# ZNF385D Zinc finger protein 385D in Homo sapiens [Q9H6B1]

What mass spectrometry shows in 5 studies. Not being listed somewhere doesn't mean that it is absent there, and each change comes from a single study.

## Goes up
* 10-week cortical organoids differentiated from human induced pluripotent stem cells vs human induced pluripotent stem cells (UCLiOO017-A-1 line) | cortical organoids (BrainPhys medium) vs undifferentiated iPSCs | quantified only in BrainPhys organoid (n=3)
* human iPSC-derived cells carrying doxycycline-inducible NGN2, cultured feeder-free | day 14 of neuronal induction vs undifferentiated iPSCs | quantified only in Day 14 neurons (n=3)
* human KOLF2.1J iPSCs differentiated into neurons in culture | day 3 of neuronal differentiation vs undifferentiated iPSCs | quantified only in day 3 (n=5)
* human ReNcell neural stem cells differentiated into neurons | day 3 vs day 0 of neuronal induction, 2D culture | 2.5× (n=2)
* human ReNcell neural stem cells differentiated into neurons | day 8 vs day 0 of neuronal induction, 2D culture | 1.7× (n=2)
* human ReNcell neural stem cells differentiated into neurons | day 18 vs day 0 of neuronal induction, 2D culture | 1.6× (n=2)

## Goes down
* human H9 embryonic stem cell-derived induced neurons at day 20 of differentiation | ATG12 knockout vs wild type | 1.4× (n=4)